Proteins of the insoluble matrix-enriched fraction of human iPSC-derived kidney organoids at day 14 of differentiation (rows 1–392 of 3532)

Kidney organoids made from human iPSCs were harvested at day 14 of differentiation. Soluble cellular proteins were removed by serial extraction, first in a Triton buffer and then in an alkaline detergent buffer. The remaining insoluble pellet was treated with nuclease and solubilised in SDS to enrich for extracellular matrix, including basement membrane components such as collagen IV and laminins.

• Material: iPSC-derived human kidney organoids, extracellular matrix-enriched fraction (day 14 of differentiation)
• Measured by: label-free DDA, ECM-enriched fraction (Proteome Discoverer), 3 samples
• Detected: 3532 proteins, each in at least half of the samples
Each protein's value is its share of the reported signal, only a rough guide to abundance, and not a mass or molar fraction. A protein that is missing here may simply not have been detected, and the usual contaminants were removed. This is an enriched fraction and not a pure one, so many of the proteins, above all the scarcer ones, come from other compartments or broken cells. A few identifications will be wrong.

| rank | gene | amount (%) | annotated in |
| --- | --- | --- | --- |
| 1 | H4C1 | 10 | nucleus and chromosome |
| 2 | hCG_2039566 | 5.7 |  |
| 3 | H3-3A | 5.4 | nucleus and chromosome |
| 4 | ACTG1 | 4.7 | cytoplasm and cytoskeleton |
| 5 | H2BC17 | 4.7 | nucleus and chromosome |
| 6 | TUBB | 1.9 | cytoplasm and cytoskeleton |
| 7 | H2BC14 | 1.8 | nucleus and chromosome |
| 8 | HIST1H1E | 1.6 |  |
| 9 | TUBA1A | 1.2 | cytoplasm and cytoskeleton |
| 10 | HNRNPA2B1 | 0.98 | nucleus and nucleoplasm |
| 11 | VIM | 0.96 | cytoplasm and cytoskeleton |
| 12 | H1-5 | 0.95 | nucleus and chromosome |
| 13 | HNRNPM | 0.85 | nucleus and nucleolus |
| 14 | HNRNPU | 0.8 | nucleus and chromosome |
| 15 | EEF1A1 | 0.76 |  |
| 16 | HSP90AB1 | 0.66 | cytoplasm and melanosome |
| 17 | GAPDH | 0.62 | cytoplasm and cytosol |
| 18 | HNRNPA1 | 0.59 | nucleus and cytoplasm |
| 19 | HNRNPC | 0.55 |  |
| 20 | HSPA8 | 0.52 | cytoplasm and melanosome |
| 21 | LMNB1 | 0.47 | nucleus |
| 22 | PPIA | 0.47 | cytoplasm and secreted |
| 23 | HNRNPA3 | 0.44 | nucleus |
| 24 | RPS27A | 0.42 | cytoplasm and nucleus |
| 25 | COL6A3 | 0.41 | secreted and extracellular space |
| 26 | HNRNPK | 0.39 |  |
| 27 | HNRNPH1 | 0.38 | nucleus and nucleoplasm |
| 28 | HSPD1 | 0.37 | mitochondrion |
| 29 | HMGA2 | 0.35 | nucleus |
| 30 | ATP5F1B | 0.34 | mitochondrion |
| 31 | EEF2 | 0.34 | cytoplasm and nucleus |
| 32 | HSPA5 | 0.33 | endoplasmic reticulum and melanosome |
| 33 | HSP90B1 | 0.33 | endoplasmic reticulum and sarcoplasmic reticulum lumen |
| 34 | ATP5F1A | 0.33 | mitochondrion and cell membrane |
| 35 | RBMX | 0.32 | nucleus |
| 36 | MATR3 | 0.31 |  |
| 37 | ILF3 | 0.31 | nucleus and nucleolus |
| 38 | MYH10 | 0.3 | cell projection and lamellipodium |
| 39 | PRKDC | 0.3 | nucleus and nucleolus |
| 40 | H2AC25 | 0.3 | nucleus and chromosome |
| 41 | SFPQ | 0.29 | nucleus and cytoplasm |
| 42 | COL2A1 | 0.28 | secreted and extracellular space |
| 43 | HNRNPD | 0.28 |  |
| 44 | IGF2BP1 | 0.27 | nucleus and cytoplasm |
| 45 | MYH9 | 0.26 | cytoplasm and cytoskeleton |
| 46 | HNRNPR | 0.26 | nucleus and microsome |
| 47 | HNRNPL | 0.26 |  |
| 48 | DDX17 | 0.26 |  |
| 49 | LDHB | 0.26 | cytoplasm and mitochondrion |
| 50 | DHX9 | 0.26 | nucleus and nucleoplasm |
| 51 | EIF4A1 | 0.25 |  |
| 52 | MACROH2A1 | 0.25 | nucleus and chromosome |
| 53 | ENO1 | 0.24 | cytoplasm and cell membrane |
| 54 | H3-7 | 0.23 | nucleus and chromosome |
| 55 | SLC25A5 | 0.23 | mitochondrion and membrane |
| 56 | NCL | 0.23 |  |
| 57 | SERPINH1 | 0.23 | endoplasmic reticulum |
| 58 | PDIA3 | 0.23 |  |
| 59 | CLTC | 0.22 |  |
| 60 | FBN2 | 0.21 | secreted and extracellular space |
| 61 | COL1A1 | 0.21 | secreted and extracellular space |
| 62 | NONO | 0.2 | nucleus and nucleolus |
| 63 | RPS4X | 0.2 | cytoplasm and nucleus |
| 64 | TPI1 | 0.2 | cytoplasm |
| 65 | YWHAZ | 0.2 | cytoplasm and melanosome |
| 66 | RPS2 | 0.19 | cytoplasm and nucleus |
| 67 | APOE | 0.19 | secreted and extracellular space |
| 68 | RPL10 | 0.18 | cytoplasm |
| 69 | RPS3A | 0.18 | cytoplasm and nucleus |
| 70 | PTBP1 | 0.18 | nucleus |
| 71 | ESD | 0.18 | cytoplasm and cytoplasmic vesicle |
| 72 | RPL4 | 0.18 | cytoplasm |
| 73 | IDH2 | 0.18 | mitochondrion |
| 74 | UBA1 | 0.18 | cytoplasm and mitochondrion |
| 75 | RPL7 | 0.18 | cytoplasm |
| 76 | FASN | 0.17 | cytoplasm and melanosome |
| 77 | KRT8 | 0.17 | cytoplasm and nucleus |
| 78 | VDAC1 | 0.17 | mitochondrion and cell membrane |
| 79 | RPS3 | 0.17 | cytoplasm and nucleus |
| 80 | PKM | 0.17 | cytoplasm and nucleus |
| 81 | FLNA | 0.17 |  |
| 82 | VDAC2 | 0.17 | mitochondrion and membrane |
| 83 | FSCN1 | 0.17 | cytoplasm and cytosol |
| 84 | TRIM28 | 0.17 | nucleus |
| 85 | CFL1 | 0.16 |  |
| 86 | ELAVL1 | 0.16 | cytoplasm and nucleus |
| 87 | HSPA9 | 0.16 |  |
| 88 | PRDX1 | 0.16 | cytoplasm and melanosome |
| 89 | HSP90AA1 | 0.16 | nucleus and cytoplasm |
| 90 | H2AZ2 | 0.16 | nucleus and chromosome |
| 91 | SRSF3 | 0.16 | nucleus and cytoplasm |
| 92 | RPS11 | 0.16 | cytoplasm and nucleus |
| 93 | RPS13 | 0.15 | cytoplasm and nucleus |
| 94 | RPS9 | 0.15 | cytoplasm and nucleus |
| 95 | SPTAN1 | 0.15 | cytoplasm and cytoskeleton |
| 96 | RACK1 | 0.15 | cell membrane and cytoplasm |
| 97 | DYNC1H1 | 0.15 | cytoplasm and cytoskeleton |
| 98 | RPL7A | 0.15 | cytoplasm |
| 99 | DDX39B | 0.15 | nucleus and cytoplasm |
| 100 | RAN | 0.15 |  |
| 101 | HMGB1 | 0.14 | nucleus and chromosome |
| 102 | H1-0 | 0.14 | nucleus and chromosome |
| 103 | B4DJ30 | 0.14 |  |
| 104 | ACTN4 | 0.14 | nucleus and cytoplasm |
| 105 | ANXA2 | 0.14 | secreted and extracellular space |
| 106 | RPL3 | 0.13 | nucleus and nucleolus |
| 107 | EMILIN1 | 0.13 | secreted and extracellular space |
| 108 | PFN1 | 0.13 | cytoplasm and cytoskeleton |
| 109 | TUFM | 0.13 | mitochondrion |
| 110 | PHGDH | 0.13 |  |
| 111 | SPTBN1 | 0.13 |  |
| 112 | GSTP1 | 0.13 | cytoplasm and mitochondrion |
| 113 | XRCC6 | 0.13 | nucleus and chromosome |
| 114 | MDH2 | 0.12 |  |
| 115 | ALDH1A1 | 0.12 | cytoplasm and cytosol |
| 116 | SLC25A3 | 0.12 |  |
| 117 | DDX5 | 0.12 |  |
| 118 | SRSF1 | 0.12 |  |
| 119 | XRCC5 | 0.12 | nucleus and nucleolus |
| 120 | RPL6 | 0.12 | cytoplasm and cytosol |
| 121 | TKT | 0.12 |  |
| 122 | ANXA6 | 0.12 |  |
| 123 | LMNB2 | 0.12 | nucleus |
| 124 | RPS18 | 0.12 | cytoplasm |
| 125 | PHB2 | 0.12 | mitochondrion and cytoplasm |
| 126 | SMARCA5 | 0.12 | nucleus and chromosome |
| 127 | RPS16 | 0.12 | cytoplasm and nucleus |
| 128 | CKAP4 | 0.12 | endoplasmic reticulum and cell membrane |
| 129 | LMNA | 0.12 | nucleus and nucleoplasm |
| 130 | KRT18 | 0.11 | nucleus and cytoplasm |
| 131 | VCP | 0.11 | cytoplasm and cytosol |
| 132 | HNRNPDL | 0.11 | nucleus and cytoplasm |
| 133 | PGK1 | 0.11 | cytoplasm and cytosol |
| 134 | MACROH2A2 | 0.11 | nucleus and chromosome |
| 135 | BCLAF1 | 0.11 | cytoplasm and nucleus |
| 136 | SRSF7 | 0.11 | nucleus and cytoplasm |
| 137 | RPL24 | 0.1 | cytoplasm |
| 138 | HNRNPA0 | 0.1 | nucleus |
| 139 | ACTC1 | 0.1 |  |
| 140 | HNRNPH3 | 0.1 | nucleus |
| 141 | PRDX2 | 0.1 | cytoplasm |
| 142 | HNRNPF | 0.1 | nucleus and nucleoplasm |
| 143 | FUS | 0.1 |  |
| 144 | MSN | 0.1 | cell membrane and cytoplasm |
| 145 | RPL18 | 0.1 |  |
| 146 | HNRNPUL2 | 0.1 | nucleus |
| 147 | NPM1 | 0.1 | nucleus and nucleolus |
| 148 | FBL | 0.099 |  |
| 149 | ILF2 | 0.098 | nucleus and nucleolus |
| 150 | KHSRP | 0.097 | nucleus and cytoplasm |
| 151 | PCBP2 | 0.097 | nucleus and cytoplasm |
| 152 | A0A087WTA8 | 0.095 |  |
| 153 | PHB1 | 0.095 | mitochondrion and nucleus |
| 154 | PPIB | 0.095 |  |
| 155 | TUBB2A | 0.095 | cytoplasm and cytoskeleton |
| 156 | ACO2 | 0.093 | mitochondrion |
| 157 | RPL13A | 0.093 |  |
| 158 | PXDN | 0.093 | secreted and extracellular space |
| 159 | DPYSL2 | 0.092 | cytoplasm and cytosol |
| 160 | RPL13 | 0.092 | cytoplasm |
| 161 | TUBB4B | 0.092 |  |
| 162 | RPS8 | 0.091 | cytoplasm and membrane |
| 163 | PRPF8 | 0.091 | nucleus |
| 164 | FN1 | 0.087 |  |
| 165 | RALY | 0.086 | nucleus |
| 166 | IGF2BP3 | 0.086 | nucleus and cytoplasm |
| 167 | EIF4A3 | 0.085 | nucleus and cytoplasm |
| 168 | LRPPRC | 0.085 | mitochondrion and nucleus |
| 169 | RPN1 | 0.084 | endoplasmic reticulum and melanosome |
| 170 | HMGB2 | 0.083 | nucleus and chromosome |
| 171 | SHMT2 | 0.082 | mitochondrion and cytoplasm |
| 172 | FTL | 0.081 | cytoplasmic vesicle and autophagosome |
| 173 | ALDOA | 0.081 | cytoplasm and myofibril |
| 174 | SND1 | 0.081 |  |
| 175 | ATP5PO | 0.081 | mitochondrion |
| 176 | RPL23 | 0.08 | cytoplasm |
| 177 | NUMA1 | 0.08 | nucleus and nucleoplasm |
| 178 | RPL14 | 0.08 |  |
| 179 | SF3B3 | 0.079 | nucleus |
| 180 | SNRNP200 | 0.078 | nucleus |
| 181 | RPS15A | 0.078 | cytoplasm and nucleus |
| 182 | TLN1 | 0.078 | cell projection and ruffle membrane |
| 183 | DHX15 | 0.077 | nucleus and nucleolus |
| 184 | KRT19 | 0.077 |  |
| 185 | PABPC1 | 0.077 | cytoplasm and stress granule |
| 186 | PARP1 | 0.077 | chromosome and nucleus |
| 187 | RPL8 | 0.076 | cytoplasm |
| 188 | RPS14 | 0.076 | cytoplasm and nucleus |
| 189 | RPS5 | 0.076 |  |
| 190 | RPL5 | 0.076 | cytoplasm and nucleus |
| 191 | PRDX6 | 0.076 | cytoplasm and lysosome |
| 192 | DDX3X | 0.075 | cell membrane and nucleus |
| 193 | RPS19 | 0.074 | cytoplasm and nucleus |
| 194 | RPL10A | 0.074 | cytoplasm |
| 195 | ACAA2 | 0.073 | mitochondrion |
| 196 | H1-10 | 0.073 | nucleus and chromosome |
| 197 | CHD4 | 0.073 |  |
| 198 | NDUFS1 | 0.072 | mitochondrion |
| 199 | RPS23 | 0.072 | cytoplasm and cytosol |
| 200 | KHDRBS1 | 0.071 |  |
| 201 | RPL27A | 0.071 |  |
| 202 | RPL17 | 0.07 |  |
| 203 | HADHB | 0.07 | mitochondrion and endoplasmic reticulum |
| 204 | RPS26 | 0.069 | cytoplasm and cytosol |
| 205 | UQCRC1 | 0.069 | mitochondrion |
| 206 | NOP56 | 0.069 |  |
| 207 | HSPA1B | 0.069 |  |
| 208 | CBX3 | 0.068 | nucleus |
| 209 | CS | 0.068 | mitochondrion |
| 210 | CCT2 | 0.068 | cytoplasm |
| 211 | RPL32 | 0.068 |  |
| 212 | RPL18A | 0.068 | cytoplasm |
| 213 | PODXL | 0.067 |  |
| 214 | EIF5A | 0.067 |  |
| 215 | RPS17 | 0.066 | cytoplasm and nucleus |
| 216 | HADHA | 0.066 | mitochondrion |
| 217 | RPL21 | 0.065 | cytoplasm and cytosol |
| 218 | CCT8 | 0.065 | cytoplasm and cytoskeleton |
| 219 | RPL35 | 0.063 | cytoplasm |
| 220 | YWHAB | 0.063 | cytoplasm and melanosome |
| 221 | AHCY | 0.063 | cytoplasm and melanosome |
| 222 | Q7Z4W8 | 0.063 |  |
| 223 | CCT3 | 0.063 |  |
| 224 | HP1BP3 | 0.062 | nucleus and chromosome |
| 225 | GLUD1 | 0.062 | mitochondrion and endoplasmic reticulum |
| 226 | C1QBP | 0.062 |  |
| 227 | HSPE1 | 0.062 | mitochondrion |
| 228 | RPL27 | 0.062 | cytoplasm and cytosol |
| 229 | EEF1G | 0.061 |  |
| 230 | PDIA4 | 0.061 | endoplasmic reticulum and melanosome |
| 231 | P4HB | 0.06 | endoplasmic reticulum and melanosome |
| 232 | PLEC | 0.059 | cytoplasm and cytoskeleton |
| 233 | FUBP1 | 0.059 |  |
| 234 | VDAC3 | 0.059 | mitochondrion and membrane |
| 235 | ACLY | 0.059 | cytoplasm and cytosol |
| 236 | COL6A1 | 0.059 |  |
| 237 | ALDH6A1 | 0.059 | mitochondrion |
| 238 | HSD17B4 | 0.059 |  |
| 239 | RPL23A | 0.058 |  |
| 240 | ARF3 | 0.058 | Golgi and cytoplasm |
| 241 | RPS6 | 0.058 | cytoplasm and nucleus |
| 242 | TOP2B | 0.058 | nucleus and nucleolus |
| 243 | RPLP0 | 0.057 | nucleus and cytoplasm |
| 244 | RPS20 | 0.057 | cytoplasm |
| 245 | RTCB | 0.057 | nucleus and cytoplasm |
| 246 | ATP1A1 | 0.057 | cell membrane and basolateral cell membrane |
| 247 | CCT5 | 0.057 |  |
| 248 | MDK | 0.057 | secreted |
| 249 | HNRNPAB | 0.056 |  |
| 250 | IGF2BP2 | 0.056 | nucleus and cytoplasm |
| 251 | COL3A1 | 0.056 | secreted and extracellular space |
| 252 | BSG | 0.056 |  |
| 253 | NME1-NME2 | 0.056 |  |
| 254 | PGAM1 | 0.056 |  |
| 255 | PCBP1 | 0.055 | nucleus and cytoplasm |
| 256 | PRDX3 | 0.055 | mitochondrion and cytoplasm |
| 257 | TUBA4A | 0.055 | cytoplasm and cytoskeleton |
| 258 | SUPT16H | 0.055 | nucleus and chromosome |
| 259 | RCC2 | 0.055 | nucleus and nucleolus |
| 260 | RPL15 | 0.055 | cytoplasm |
| 261 | RPL19 | 0.055 | cytoplasm |
| 262 | SSRP1 | 0.055 | nucleus and nucleolus |
| 263 | RPL9 | 0.055 | cytoplasm |
| 264 | ATP5C1 | 0.054 |  |
| 265 | TMPO | 0.054 | nucleus and cytoplasm |
| 266 | UQCRC2 | 0.054 | mitochondrion |
| 267 | PDIA6 | 0.053 | endoplasmic reticulum and cell membrane |
| 268 | RPSA | 0.053 | cell membrane and cytoplasm |
| 269 | CCT7 | 0.053 | cytoplasm |
| 270 | RPS7 | 0.053 | cytoplasm and cytoskeleton |
| 271 | DBN1 | 0.052 | cytoplasm and cell projection |
| 272 | YWHAE | 0.052 | nucleus and cytoplasm |
| 273 | WNT5A | 0.052 |  |
| 274 | IMMT | 0.052 |  |
| 275 | GNAI2 | 0.052 | cytoplasm and cytoskeleton |
| 276 | PSMD13 | 0.051 |  |
| 277 | COPA | 0.051 | cytoplasm and Golgi |
| 278 | LAP3 | 0.051 | cytoplasm |
| 279 | FTH1 | 0.051 |  |
| 280 | CENPV | 0.05 | chromosome and centromere |
| 281 | AGRN | 0.05 | secreted and extracellular space |
| 282 | PSIP1 | 0.05 | nucleus |
| 283 | J3QQQ9 | 0.049 |  |
| 284 | BAZ1B | 0.049 | nucleus |
| 285 | EFTUD2 | 0.049 |  |
| 286 | DDX1 | 0.049 | nucleus and cytoplasm |
| 287 | GOT2 | 0.048 |  |
| 288 | SYNCRIP | 0.048 | cytoplasm and microsome |
| 289 | ATIC | 0.048 | cytoplasm and cytosol |
| 290 | HMGN3 | 0.048 |  |
| 291 | CPXM1 | 0.048 | secreted |
| 292 | RPS12 | 0.048 | cytoplasm and nucleus |
| 293 | SNRPB | 0.048 |  |
| 294 | CRYZ | 0.047 | cytoplasm |
| 295 | CANX | 0.047 | endoplasmic reticulum and mitochondrion |
| 296 | GDI2 | 0.046 |  |
| 297 | TNC | 0.046 |  |
| 298 | NHERF1 | 0.046 | cytoplasm and apical cell membrane |
| 299 | HSD17B10 | 0.046 | mitochondrion |
| 300 | TOP1 | 0.046 | nucleus and nucleolus |
| 301 | GNB1 | 0.046 |  |
| 302 | SMC1A | 0.046 | nucleus and chromosome |
| 303 | PRPF19 | 0.046 | nucleus and nucleoplasm |
| 304 | CLIC1 | 0.046 |  |
| 305 | HYOU1 | 0.045 | endoplasmic reticulum |
| 306 | RPL30 | 0.045 |  |
| 307 | WDR1 | 0.045 |  |
| 308 | THRAP3 | 0.045 | nucleus and nucleoplasm |
| 309 | SNRPD2 | 0.045 | cytoplasm and cytosol |
| 310 | GSN | 0.044 |  |
| 311 | SLC25A1 | 0.044 |  |
| 312 | GATM | 0.044 | mitochondrion and cytoplasm |
| 313 | ACAT1 | 0.044 | mitochondrion |
| 314 | RPL11 | 0.044 | nucleus and nucleolus |
| 315 | ANXA1 | 0.044 | nucleus and cytoplasm |
| 316 | DLD | 0.044 |  |
| 317 | SEPTIN2 | 0.044 | cytoplasm and cytoskeleton |
| 318 | SNRPD3 | 0.044 | cytoplasm and cytosol |
| 319 | TALDO1 | 0.044 | nucleus and cytoplasm |
| 320 | TCP1 | 0.044 | cytoplasm and cytosol |
| 321 | MCM7 | 0.043 | nucleus and chromosome |
| 322 | PEBP1 | 0.043 | cytoplasm |
| 323 | RHOA | 0.043 | cell membrane and cytoplasm |
| 324 | M0QYT0 | 0.043 |  |
| 325 | SMC3 | 0.043 |  |
| 326 | PFKM | 0.043 | cytoplasm |
| 327 | KPNB1 | 0.043 | cytoplasm and nucleus |
| 328 | SET | 0.042 | cytoplasm and cytosol |
| 329 | UBTF | 0.042 | nucleus and nucleolus |
| 330 | NES | 0.042 |  |
| 331 | NNT | 0.042 | mitochondrion |
| 332 | CCT6A | 0.042 |  |
| 333 | CBX5 | 0.041 | nucleus and chromosome |
| 334 | TMED10 | 0.04 | endoplasmic reticulum and Golgi |
| 335 | CAPZB | 0.04 |  |
| 336 | SF3B2 | 0.04 | nucleus |
| 337 | HSPG2 | 0.04 |  |
| 338 | ALDH7A1 | 0.04 | cytoplasm and cytosol |
| 339 | NIPBL | 0.04 |  |
| 340 | RAB11A | 0.04 | cell membrane and endosome membrane |
| 341 | TJP1 | 0.04 |  |
| 342 | RAB14 | 0.04 | recycling endosome and early endosome membrane |
| 343 | MTHFD1 | 0.04 | cytoplasm |
| 344 | FLNB | 0.039 | cytoplasm and cell cortex |
| 345 | NIPSNAP1 | 0.039 | mitochondrion |
| 346 | SRSF9 | 0.039 | nucleus |
| 347 | CTSA | 0.039 |  |
| 348 | MCM3 | 0.039 | nucleus and chromosome |
| 349 | MCM5 | 0.038 | nucleus and chromosome |
| 350 | RPL12 | 0.038 | cytoplasm |
| 351 | SF3B1 | 0.038 | nucleus |
| 352 | NOP58 | 0.038 | nucleus and nucleolus |
| 353 | RAB7A | 0.038 | cytoplasmic vesicle and phagosome membrane |
| 354 | TARDBP | 0.038 |  |
| 355 | SON | 0.038 | nucleus |
| 356 | HDAC2 | 0.038 | nucleus and cytoplasm |
| 357 | PPP1CA | 0.038 | cytoplasm and nucleus |
| 358 | YBX1 | 0.037 | cytoplasm and nucleus |
| 359 | YWHAQ | 0.037 | cytoplasm |
| 360 | CCT4 | 0.037 | cytoplasm and melanosome |
| 361 | RPN2 | 0.037 | endoplasmic reticulum |
| 362 | RPL35A | 0.037 | cytoplasm |
| 363 | ADH5 | 0.037 |  |
| 364 | PPP2R1A | 0.036 |  |
| 365 | TPM3 | 0.036 |  |
| 366 | RBM14 | 0.036 | nucleus and nucleolus |
| 367 | RAB1B | 0.036 | cytoplasm and membrane |
| 368 | ATP2A2 | 0.036 | endoplasmic reticulum and sarcoplasmic reticulum membrane |
| 369 | PRKCSH | 0.036 |  |
| 370 | DDOST | 0.035 | endoplasmic reticulum |
| 371 | LAMC1 | 0.035 | secreted and extracellular space |
| 372 | ALDH2 | 0.035 | mitochondrion |
| 373 | HSPA4 | 0.035 | cytoplasm |
| 374 | DDB1 | 0.035 | cytoplasm and nucleus |
| 375 | PA2G4 | 0.035 |  |
| 376 | PGD | 0.035 | cytoplasm |
| 377 | PDHA1 | 0.035 | mitochondrion |
| 378 | FKBP10 | 0.035 | endoplasmic reticulum |
| 379 | CAD | 0.035 | cytoplasm and nucleus |
| 380 | SEPTIN11 | 0.034 |  |
| 381 | IMPDH2 | 0.034 | cytoplasm and nucleus |
| 382 | RPS25 | 0.034 | cytoplasm |
| 383 | FUBP3 | 0.034 | nucleus |
| 384 | DARS1 | 0.034 | cytoplasm and cytosol |
| 385 | PTGES3 | 0.034 |  |
| 386 | MAT2A | 0.034 |  |
| 387 | MDH1 | 0.034 | cytoplasm and cytosol |
| 388 | CHTOP | 0.034 |  |
| 389 | CAP1 | 0.033 |  |
| 390 | PDHB | 0.033 | mitochondrion |
| 391 | ANXA5 | 0.033 |  |
| 392 | MCM4 | 0.033 | nucleus and chromosome |

The top of this list is dominated by histones, actin, tubulins and nuclear RNA-binding proteins, which resist detergent extraction. This fraction is therefore enriched for matrix, not pure matrix. Collagens such as COL6A3 and COL2A1 already rank among the abundant proteins. The three replicates are separate differentiations of a single iPSC line from one donor, so they do not capture variation between individuals.